Title: cagT – CAG pathogenicity island protein 12 in Helicobacter pylori

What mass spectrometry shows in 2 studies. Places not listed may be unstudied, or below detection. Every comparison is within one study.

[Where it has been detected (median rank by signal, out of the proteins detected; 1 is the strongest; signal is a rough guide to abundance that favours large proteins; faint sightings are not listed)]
- cultured cells [#1000 of 1900 (2 studies, 500 to 1600)]

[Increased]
- trypsin shaving vs no trypsin, 10 min, unfixed cells [shaving supernatant of live Helicobacter pylori strain J99 cells]: 11-fold (n=4)
- trypsin shaving vs no trypsin, 20 min, unfixed cells [shaving supernatant of live Helicobacter pylori strain J99 cells]: 27-fold (n=4)
- trypsin shaving vs no trypsin, 30 min, unfixed cells [shaving supernatant of live Helicobacter pylori strain J99 cells]: 24-fold (n=4)